== CDC31 – Cell division control protein 31 in Saccharomyces cerevisiae [P06704] ==

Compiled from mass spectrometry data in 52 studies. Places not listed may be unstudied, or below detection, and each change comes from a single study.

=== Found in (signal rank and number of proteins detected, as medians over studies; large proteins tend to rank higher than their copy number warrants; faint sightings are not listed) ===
colonies	#680 of 2500 (1 study)
cultured cells	#1800 of 3600 (47 studies, middle half 1200 to 2100)

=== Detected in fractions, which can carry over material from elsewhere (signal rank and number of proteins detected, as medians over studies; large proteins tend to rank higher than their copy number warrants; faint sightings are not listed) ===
cultured cells, chromatin	#840 of 4600 (1 study)
cultured cells, mitochondria	#800 of 3000 (1 study)
cultured cells, nucleus	#890 of 3300 (1 study)
cultured cells, 6,000 g pellet	#1200 of 4000 (1 study)

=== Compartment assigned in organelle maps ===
nuclear envelope	yeast cells

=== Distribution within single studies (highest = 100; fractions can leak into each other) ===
fractions of cultured cells: 6,000 g pellet 100, 3,000 g pellet 38, 1,000 g pellet 37, 12,000 g pellet 29, down to 78,000 g pellet 10

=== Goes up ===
nitrogen limitation (C/N 30) vs carbon limitation, in Saccharomyces cerevisiae chemostat cultures at dilution rate 0.2 per hour: 1.5x (n=2)
nitrogen limitation (C/N 50) vs carbon limitation, in Saccharomyces cerevisiae chemostat cultures at dilution rate 0.2 per hour: 1.7x (n=2)
prior heat shock vs no heat shock, 1 h glucose starvation, in haploid Saccharomyces cerevisiae cells grown in SCD medium: 1.5x (n=4)

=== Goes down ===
Zeocin vs untreated, in wild-type cells, in chromatin fraction of alpha-factor G1-arrested Saccharomyces cerevisiae cells: 1.7x (n=3)

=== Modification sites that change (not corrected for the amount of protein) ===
T128 phosphorylation (P06704): rapamycin for 1 h vs untreated, in npr1 deletion cells, in Saccharomyces cerevisiae cells grown in synthetic dextrose complete medium: 1.7x higher (n=3)